Title: Probable transglycolase (PA1171), Pseudomonas aeruginosa

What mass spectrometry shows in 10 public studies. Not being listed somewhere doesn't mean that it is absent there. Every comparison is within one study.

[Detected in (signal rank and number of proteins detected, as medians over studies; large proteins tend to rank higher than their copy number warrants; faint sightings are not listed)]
  cultured cells (Pseudomonas aeruginosa with Pseudomonas phage WCHPA-P1) — #240 of 3400 (1 study)
  intracellular in epithelial cells (Pseudomonas aeruginosa with Homo sapiens) — #750 of 4200 (1 study)
  cultured cells (Pseudomonas aeruginosa with Pseudomonas phage phiKZ) — #800 of 3000 (2 studies, 520 to 1100)
  cultured cells — #1000 of 3300 (7 studies, 260 to 1200)

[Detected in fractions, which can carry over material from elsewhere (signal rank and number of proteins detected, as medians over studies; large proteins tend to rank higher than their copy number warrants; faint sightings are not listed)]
  cultured cells, cell surface — #160 of 930 (1 study)

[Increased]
  hydrogen peroxide (2 h) vs untreated 2 h control [Pseudomonas aeruginosa clinical isolate LESB58 grown in cation-adjusted Mueller-Hinton broth]: 1.5-fold (n=4)

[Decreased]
  aztreonam (4 h) vs untreated 4 h control [Pseudomonas aeruginosa clinical isolate LESB58 grown in cation-adjusted Mueller-Hinton broth]: 5.2-fold (n=4)
  piperacillin (4 h) vs untreated 4 h control [Pseudomonas aeruginosa clinical isolate LESB58 grown in cation-adjusted Mueller-Hinton broth]: 5-fold (n=4)
  hydrogen peroxide (2 h) vs untreated 2 h control [Pseudomonas aeruginosa clinical isolate LESlike1 grown in cation-adjusted Mueller-Hinton broth]: 1.8-fold (n=4)